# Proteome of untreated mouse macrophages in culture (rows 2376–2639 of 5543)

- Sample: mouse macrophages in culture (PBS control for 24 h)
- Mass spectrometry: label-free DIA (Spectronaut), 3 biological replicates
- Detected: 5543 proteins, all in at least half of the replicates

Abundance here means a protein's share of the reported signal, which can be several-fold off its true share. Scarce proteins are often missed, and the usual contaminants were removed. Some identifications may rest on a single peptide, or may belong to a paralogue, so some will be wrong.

Forkhead box protein K1 (Foxk1): 43 ppm; F-box only protein 6 (Fbxo6): 42 ppm; CAP-Gly domain-containing linker protein 1 (Clip1): 42 ppm; DNA-directed RNA polymerases I and III subunit RPAC1 (Polr1c): 42 ppm; Small ribosomal subunit protein uS5m (Mrps5): 42 ppm; DnaJ homolog subfamily B member 12 (Dnajb12): 42 ppm; ATPase family AAA domain-containing protein 2 (Atad2): 42 ppm; COP9 signalosome complex subunit 1 (Gps1): 42 ppm; Protein SEC13 homolog (Sec13): 42 ppm; ATP-binding cassette sub-family C member 3 (Abcc3): 42 ppm; Iron-sulfur cluster assembly enzyme ISCU (Iscu): 42 ppm; Vacuolar protein sorting-associated protein 18 homolog (Vps18): 42 ppm; Chromatin target of PRMT1 protein (Chtop): 42 ppm; 2-amino-3-ketobutyrate coenzyme A ligase, mitochondrial (Gcat): 42 ppm; Protein scribble homolog (Scrib): 42 ppm; Bifunctional coenzyme A synthase (Coasy): 42 ppm; Mitochondrial import receptor subunit TOM20 homolog (Tomm20): 42 ppm; Protein numb homolog (Numb): 42 ppm; Anillin (Anln): 42 ppm; Replication factor C subunit 2 (Rfc2): 42 ppm.
LIM domain and actin-binding protein 1 (Lima1): 42 ppm; Pleckstrin homology domain-containing family O member 1 (Plekho1): 42 ppm; Protein NipSnap homolog 2 (Nipsnap2): 42 ppm; Cytochrome c oxidase subunit 1 (Mtco1): 42 ppm; Polynucleotide 5'-hydroxyl-kinase NOL9 (Nol9): 42 ppm; Band 4.1-like protein 3 (Epb41l3): 42 ppm; Cell division cycle protein 16 homolog (Cdc16): 42 ppm; Enoyl-CoA delta isomerase 2 (Eci2): 42 ppm; PRA1 family protein 2 (Praf2): 42 ppm; RNA polymerase II-associated factor 1 homolog (Paf1): 42 ppm; EMILIN-1 (Emilin1): 42 ppm; Epoxide hydrolase 1 (Ephx1): 42 ppm; Uncharacterized protein C11orf98 homolog (Q9D937): 42 ppm; Large ribosomal subunit protein uL23m (Mrpl23): 42 ppm; DNA-directed RNA polymerase II subunit RPB2 (Polr2b): 41 ppm; Pre-rRNA-processing protein TSR1 homolog (Tsr1): 41 ppm; Adenosine 5'-monophosphoramidase HINT2 (Hint2): 41 ppm; Armadillo repeat-containing protein 8 (Armc8): 41 ppm; Gamma-aminobutyric acid receptor-associated protein-like 2 (Gabarapl2): 41 ppm; pre-rRNA 2'-O-ribose RNA methyltransferase FTSJ3 (Ftsj3): 41 ppm.
Large ribosomal subunit protein uL4m (Mrpl4): 41 ppm; Inositol monophosphatase 2 (Impa2): 41 ppm; Torsin-1A-interacting protein 2 (Tor1aip2): 41 ppm; NADH-ubiquinone oxidoreductase chain 5 (Mtnd5): 41 ppm; Protein Dr1 (Dr1): 41 ppm; Beta-1,4 N-acetylgalactosaminyltransferase 1 (B4galnt1): 41 ppm; NADH dehydrogenase [ubiquinone] 1 beta subcomplex subunit 9 (Ndufb9): 41 ppm; HEAT repeat-containing protein 3 (Heatr3): 41 ppm; THO complex subunit 1 (Thoc1): 41 ppm; Huntingtin-interacting protein K (Hypk): 41 ppm; Condensin complex subunit 1 (Ncapd2): 41 ppm; E3 ubiquitin-protein ligase HECTD3 (Hectd3): 41 ppm; Cytohesin-2 (Cyth2): 41 ppm; ADP-ribosylation factor-like protein 10 (Arl10): 41 ppm; Phosphoglucomutase-like protein 5 (Pgm5): 41 ppm; Endoribonuclease LACTB2 (Lactb2): 41 ppm; NADH-ubiquinone oxidoreductase chain 1 (Mtnd1): 41 ppm; Serine protease FAM111A (Fam111a): 41 ppm; Thymocyte nuclear protein 1 (Thyn1): 41 ppm; RNA-binding protein 42 (Rbm42): 41 ppm.
Cyclin-dependent kinase 11B (Cdk11b): 41 ppm; Beta-2-syntrophin (Sntb2): 41 ppm; Arf-GAP domain and FG repeat-containing protein 1 (Agfg1): 41 ppm; Dolichyl-diphosphooligosaccharide--protein glycosyltransferase subunit MAGT1 (Magt1): 41 ppm; Leupaxin (Lpxn): 40 ppm; NADH dehydrogenase [ubiquinone] 1 alpha subcomplex subunit 3 (Ndufa3): 40 ppm; THO complex subunit 3 (Thoc3): 40 ppm; DNA mismatch repair protein Mlh1 (Mlh1): 40 ppm; Golgi SNAP receptor complex member 2 (Gosr2): 40 ppm; CLIP-associating protein 1 (Clasp1): 40 ppm; Serine/threonine-protein phosphatase 6 regulatory subunit 2 (Ppp6r2): 40 ppm; Putative protein-lysine deacylase ABHD14B (Abhd14b): 40 ppm; Coiled-coil domain-containing protein 50 (Ccdc50): 40 ppm; Formin-like protein 1 (Fmnl1): 40 ppm; NADH dehydrogenase [ubiquinone] 1 alpha subcomplex subunit 12 (Ndufa12): 40 ppm; WASH complex subunit 3 (Washc3): 40 ppm; Magnesium-dependent phosphatase 1 (Mdp1): 40 ppm; Ribonucleoside-diphosphate reductase large subunit (Rrm1): 40 ppm; Small ribosomal subunit protein mS27 (Mrps27): 40 ppm; Oxygen-dependent coproporphyrinogen-III oxidase, mitochondrial (Cpox): 40 ppm.
Exosome complex exonuclease RRP42 (Exosc7): 40 ppm; Protein argonaute-2 (Ago2): 40 ppm; Phosphatidate cytidylyltransferase, mitochondrial (Tamm41): 40 ppm; Serine/threonine-protein phosphatase 6 regulatory subunit 1 (Ppp6r1): 40 ppm; Glutamine--fructose-6-phosphate aminotransferase [isomerizing] 1 (Gfpt1): 40 ppm; Biogenesis of lysosome-related organelles complex 1 subunit 2 (Bloc1s2): 40 ppm; Probable RNA-binding protein 19 (Rbm19): 40 ppm; E3 UFM1-protein ligase 1 (Ufl1): 40 ppm; Acylphosphatase-1 (Acyp1): 40 ppm; Vacuolar-sorting protein SNF8 (Snf8): 40 ppm; Protein odr-4 homolog (Odr4): 39 ppm; Betaine--homocysteine S-methyltransferase 1 (Bhmt): 39 ppm; CD2 antigen cytoplasmic tail-binding protein 2 (Cd2bp2): 39 ppm; COMM domain-containing protein 8 (Commd8): 39 ppm; La-related protein 7 (Larp7): 39 ppm; BRCA2 and CDKN1A-interacting protein (Bccip): 39 ppm; E3 ubiquitin-protein ligase ZNF598 (Znf598): 39 ppm; Fatty acid CoA ligase Acsl3 (Acsl3): 39 ppm; Clustered mitochondria protein homolog (Cluh): 39 ppm; E3 ubiquitin-protein ligase MARCHF5 (Marchf5): 39 ppm.
Cytochrome b-c1 complex subunit 10 (Uqcr11): 39 ppm; Bcl-2-associated transcription factor 1 (Bclaf1): 39 ppm; Sigma non-opioid intracellular receptor 1 (Sigmar1): 39 ppm; Ubiquitin conjugation factor E4 B (Ube4b): 39 ppm; Malignant T-cell-amplified sequence 1 (Mcts1): 39 ppm; Golgi phosphoprotein 3 (Golph3): 39 ppm; Flavin-containing monooxygenase 5 (Fmo5): 39 ppm; Proteasome maturation protein (Pomp): 39 ppm; FAS-associated death domain protein (Fadd): 39 ppm; Ribonuclease T2-A (Rnaset2a/Rnaset2b): 39 ppm; Zinc finger CCCH domain-containing protein 11A (Zc3h11a): 39 ppm; Receptor-interacting serine/threonine-protein kinase 1 (Ripk1): 39 ppm; NEDD8-activating enzyme E1 catalytic subunit (Uba3): 39 ppm; Protein FAM136A (Fam136a): 38 ppm; Eukaryotic translation initiation factor 1 (Eif1): 38 ppm; Protein FAM50A (Fam50a): 38 ppm; Elongator complex protein 1 (Elp1): 38 ppm; Mitochondrial disaggregase (Clpb): 38 ppm; Splicing factor 3B subunit 5 (Sf3b5): 38 ppm; Electron transfer flavoprotein-ubiquinone oxidoreductase, mitochondrial (Etfdh): 38 ppm.
NmrA-like family domain-containing protein 1 (Nmral1): 38 ppm; Pre-mRNA-splicing factor 38A (Prpf38a): 38 ppm; Transmembrane protein 87A (Tmem87a): 38 ppm; Transcription elongation factor SPT6 (Supt6h): 38 ppm; Long-chain fatty acid transport protein 4 (Slc27a4): 38 ppm; Apolipoprotein E (Apoe): 38 ppm; Very-long-chain (3R)-3-hydroxyacyl-CoA dehydratase 2 (Hacd2): 38 ppm; Palmitoyltransferase ZDHHC13 (Zdhhc13): 38 ppm; Cytochrome c oxidase assembly factor 3 homolog, mitochondrial (Coa3): 38 ppm; Protein S100-A9 (S100a9): 38 ppm; Protein ZNRD2 (Znrd2): 38 ppm; NADH dehydrogenase [ubiquinone] 1 beta subcomplex subunit 7 (Ndufb7): 38 ppm; Phosphorylase b kinase gamma catalytic chain, liver/testis isoform (Phkg2): 38 ppm; Ran-binding protein 9 (Ranbp9): 38 ppm; Small ribosomal subunit protein bS1m (Mrps28): 38 ppm; Ribose-phosphate pyrophosphokinase 2 (Prps2): 38 ppm; Monocarboxylate transporter 4 (Slc16a3): 38 ppm; Endoplasmic reticulum lectin 1 (Erlec1): 38 ppm; N-terminal kinase-like protein (Scyl1): 38 ppm; Histone H2A type 2-B (H2ac21): 38 ppm.
Exosome complex exonuclease RRP44 (Dis3): 38 ppm; NADH dehydrogenase [ubiquinone] 1 alpha subcomplex subunit 11 (Ndufa11): 38 ppm; U4/U6 small nuclear ribonucleoprotein Prp3 (Prpf3): 37 ppm; E3 ubiquitin-protein ligase synoviolin (Syvn1): 37 ppm; NADH dehydrogenase [ubiquinone] 1 alpha subcomplex subunit 2 (Ndufa2): 37 ppm; Torsin-2A (Tor2a): 37 ppm; A-kinase anchor protein 10, mitochondrial (Akap10): 37 ppm; La-related protein 4 (Larp4): 37 ppm; Phosphatidylinositol-3,5-bisphosphate 3-phosphatase MTMR6 (Mtmr6): 37 ppm; Ribosomal protein S6 kinase alpha-1 (Rps6ka1): 37 ppm; Transducin beta-like protein 2 (Tbl2): 37 ppm; Iron-sulfur clusters transporter ABCB7, mitochondrial (Abcb7): 37 ppm; ATP-binding cassette sub-family D member 3 (Abcd3): 37 ppm; Cyclin-dependent kinase 5 (Cdk5): 37 ppm; Transcription initiation factor IIA subunit 1 (Gtf2a1): 37 ppm; RNA 3'-terminal phosphate cyclase (RtcA): 37 ppm; Cytosolic Fe-S cluster assembly factor NUBP1 (Nubp1): 37 ppm; Dynamin-3 (Dnm3): 37 ppm; Vesicle transport protein USE1 (Use1): 37 ppm; LanC-like protein 2 (Lancl2): 37 ppm.
SPRY domain-containing protein 7 (Spryd7): 37 ppm; TBC1 domain family member 13 (Tbc1d13): 37 ppm; Tyrosine-protein phosphatase non-receptor type 11 (Ptpn11): 37 ppm; Rab GTPase-binding effector protein 1 (Rabep1): 37 ppm; Protein diaphanous homolog 2 (Diaph2): 37 ppm; NADH-ubiquinone oxidoreductase chain 3 (mt-Nd3): 37 ppm; Phosphatidylinositol 5-phosphate 4-kinase type-2 gamma (Pip4k2c): 37 ppm; Ribonucleoside-diphosphate reductase subunit M2 (Rrm2): 37 ppm; Protein mago nashi homolog (Magoh): 37 ppm; Alpha-1,3/1,6-mannosyltransferase ALG2 (Alg2): 37 ppm; EEF1A lysine methyltransferase 2 (Eef1akmt2): 36 ppm; Protein phosphatase 1 regulatory subunit 12A (Ppp1r12a): 36 ppm; Large ribosomal subunit protein mL65 (Mrps30): 36 ppm; ADP-ribosylation factor-binding protein GGA3 (Gga3): 36 ppm; Urokinase plasminogen activator surface receptor (Plaur): 36 ppm; NADH dehydrogenase [ubiquinone] 1 alpha subcomplex subunit 5 (Ndufa5): 36 ppm; Protein spinster homolog 1 (Spns1): 36 ppm; Inner nuclear membrane protein Man1 (Lemd3): 36 ppm; Replication factor C subunit 3 (Rfc3): 36 ppm; Nucleolar protein 16 (Nop16): 36 ppm.
Large ribosomal subunit protein uL11m (Mrpl11): 36 ppm; CD2-associated protein (Cd2ap): 36 ppm; Serine/threonine-protein phosphatase 4 regulatory subunit 1 (Ppp4r1): 36 ppm; Ubiquitin-protein ligase E3A (Ube3a): 36 ppm; DnaJ homolog subfamily C member 1 (Dnajc1): 36 ppm; Tryptophan--tRNA ligase, cytoplasmic (Wars1): 36 ppm; Protein YIPF4 (Yipf4): 36 ppm; Cadherin EGF LAG seven-pass G-type receptor 3 (Celsr3): 36 ppm; Methylosome subunit pICln (Clns1a): 36 ppm; Phosphatidate cytidylyltransferase 2 (Cds2): 36 ppm; Leucine zipper protein 1 (Luzp1): 36 ppm; F-actin-uncapping protein LRRC16A (Carmil1): 36 ppm; Parafibromin (Cdc73): 36 ppm; Torsin-1B (Tor1b): 36 ppm; E3 ubiquitin-protein ligase RNF123 (Rnf123): 36 ppm; Cullin-3 (Cul3): 36 ppm; WASH complex subunit 2 (Washc2): 36 ppm; Bile salt export pump (Abcb11): 36 ppm; Acetyl-CoA carboxylase 1 (Acaca): 36 ppm; Brefeldin A-inhibited guanine nucleotide-exchange protein 2 (Arfgef2): 36 ppm.
CDC42 small effector protein 2 (Cdc42se2): 36 ppm; NEDD4-binding protein 1 (N4bp1): 36 ppm; General transcription factor 3C polypeptide 5 (Gtf3c5): 36 ppm; Actin nucleation-promoting factor WAS (Was): 36 ppm; Serine/threonine-protein kinase 3 (Stk3): 36 ppm; Cleavage and polyadenylation specificity factor subunit 3 (Cpsf3): 36 ppm; COMM domain-containing protein 5 (Commd5): 36 ppm; ATP-binding cassette sub-family E member 1 (Abce1): 35 ppm; Ubiquitin carboxyl-terminal hydrolase 25 (Usp25): 35 ppm; Junctional adhesion molecule A (F11r): 35 ppm; Vacuolar protein sorting-associated protein 4A (Vps4a): 35 ppm; WW domain-binding protein 11 (Wbp11): 35 ppm; VIP36-like protein (Lman2l): 35 ppm; CYFIP-related Rac1 interactor A (Cyria): 35 ppm; GRIP1-associated protein 1 (Gripap1): 35 ppm; Small ribosomal subunit protein bS6m (Mrps6): 35 ppm; ADP-ribosylation factor-like protein 3 (Arl3): 35 ppm; Single-stranded DNA-binding protein, mitochondrial (Ssbp1): 35 ppm; DDB1- and CUL4-associated factor 7 (Dcaf7): 35 ppm; Serine/threonine-protein phosphatase 1 regulatory subunit 10 (Ppp1r10): 35 ppm.
F-BAR domain only protein 2 (Fcho2): 35 ppm; Glyoxylate reductase/hydroxypyruvate reductase (Grhpr): 35 ppm; WD repeat-containing protein 43 (Wdr43): 35 ppm; General transcription factor IIF subunit 2 (Gtf2f2): 35 ppm; Selenoprotein F (Selenof): 35 ppm; Testin (Tes): 35 ppm; Rab11 family-interacting protein 1 (Rab11fip1): 35 ppm; ADP-sugar pyrophosphatase (Nudt5): 35 ppm; Sepiapterin reductase (Spr): 35 ppm; Transcription elongation factor SPT5 (Supt5h): 35 ppm; Fibronectin type III domain-containing protein 3B (Fndc3b): 35 ppm; Protein MON2 homolog (Mon2): 35 ppm; Elongin-A (Eloa): 35 ppm; tRNA (guanine(6)-N(2))-methyltransferase THUMP3 (Thumpd3): 35 ppm; F-box only protein 22 (Fbxo22): 35 ppm; Oxysterol-binding protein 1 (Osbp): 35 ppm; Four and a half LIM domains protein 3 (Fhl3): 35 ppm; THO complex subunit 7 homolog (Thoc7): 35 ppm; Alpha-parvin (Parva): 35 ppm; Translin-associated protein X (Tsnax): 35 ppm.
Protein FRG1 (Frg1): 35 ppm; Glutaryl-CoA dehydrogenase, mitochondrial (Gcdh): 35 ppm; Caspase recruitment domain-containing protein 19 (Card19): 35 ppm; Inactive tyrosine-protein kinase PEAK1 (Peak1): 35 ppm; Probable ATP-dependent RNA helicase DDX27 (Ddx27): 35 ppm; DNA-directed RNA polymerases I, II, and III subunit RPABC1 (Polr2e): 35 ppm; Transcription and mRNA export factor ENY2 (Eny2): 35 ppm; Zinc transporter ZIP11 (Slc39a11): 34 ppm; Ferric-chelate reductase 1 (FRRS1): 34 ppm; NF-kappa-B essential modulator (Ikbkg): 34 ppm; Small ribosomal subunit protein mS29 (Dap3): 34 ppm; SAFB-like transcription modulator (Sltm): 34 ppm; Proteasome inhibitor PI31 subunit (Psmf1): 34 ppm; CLIP-associating protein 2 (Clasp2): 34 ppm; Cell adhesion molecule 1 (Cadm1): 34 ppm; Rab5 GDP/GTP exchange factor (Rabgef1): 34 ppm; Methylthioribose-1-phosphate isomerase (Mri1): 34 ppm; Melanoma inhibitory activity protein 2 (Mia2): 34 ppm; Small ribosomal subunit protein bS16m (Mrps16): 34 ppm; Double-strand break repair protein MRE11 (Mre11): 34 ppm.
Tyrosine-protein kinase receptor UFO (Axl): 34 ppm; SLAIN motif-containing protein 2 (Slain2): 34 ppm; Paired amphipathic helix protein Sin3a (Sin3a): 34 ppm; Small ribosomal subunit protein mS22 (Mrps22): 34 ppm.